Caenorhabditis elegans syf-2 – Pre-mRNA-splicing factor syf-2

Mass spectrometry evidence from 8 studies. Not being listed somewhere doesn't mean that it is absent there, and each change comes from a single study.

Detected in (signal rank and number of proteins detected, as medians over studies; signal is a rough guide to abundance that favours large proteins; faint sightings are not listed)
whole organism: rank 1800 of 4800 (4 studies, 540 to 3000)
whole body: rank 3600 of 5700 (2 studies, 3000 to 4300)
L4 larva: rank 4100 of 6000 (1 study)
whole animal: rank 4200 of 6000 (1 study)

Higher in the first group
day 5 vs day 1 of adulthood, wild type [whole adult C. elegans worms]: 2.1× (n=4)
daf-2(e1370) vs wild type, both at day 15 of adulthood [whole adult C. elegans worms]: 4.4× (n=4)
rpn-6 RNAi vs empty vector RNAi [whole day 5 adult Caenorhabditis elegans worms]: 1.7× (n=3)

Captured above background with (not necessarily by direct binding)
UV-crosslinked vs non-crosslinked oligo(dT) capture, vhl-1(ok161) mutant [oligo(dT) pull-downs from young adult vhl-1(ok161) mutant Caenorhabditis elegans worms]: quantified only in vhl-1 crosslinked (n=2)